BT_2200 – GxGYxY sequence motif-containing protein, Bacteroides thetaiotaomicron [Q8A5N8]

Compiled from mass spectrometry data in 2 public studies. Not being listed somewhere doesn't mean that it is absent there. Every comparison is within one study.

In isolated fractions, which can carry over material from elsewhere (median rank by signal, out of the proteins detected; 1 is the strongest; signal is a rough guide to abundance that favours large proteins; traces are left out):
* cultured cells, outer membrane vesicles: rank 220 of 760 (1 study)

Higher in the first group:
* Bacteroides thetaiotaomicron VPI-5482 cultures in minimal medium; yeast protein vs glucose as sole carbon source: quantified only in Yeast protein (n=3)

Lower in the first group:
* Bacteroides thetaiotaomicron VPI-5482 cultures in minimal medium; egg-white protein vs yeast protein as sole carbon source: quantified only in Yeast protein (n=4)
* outer membrane vesicles from cultures of Bacteroides thetaiotaomicron VPI-5482; glucose-6-phosphate dehydrogenase (BT1221) deletion vs wild type: 1.7× (n=5)